## Chlorocebus sabaeus Alpha-1,4 glucan phosphorylase (PYGB)

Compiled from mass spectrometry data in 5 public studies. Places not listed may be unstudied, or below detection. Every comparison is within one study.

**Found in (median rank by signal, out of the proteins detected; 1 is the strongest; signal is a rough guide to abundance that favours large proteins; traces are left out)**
* COS-7 cells	no. 760 of 7900 (1 study)
* Vero E6 cells (Chlorocebus sabaeus with Severe acute respiratory syndrome coronavirus 2)	no. 770 of 4300 (4 studies, 520 to 1500)
* Vero E6 cells	no. 1200 of 5100 (2 studies, 720 to 1700)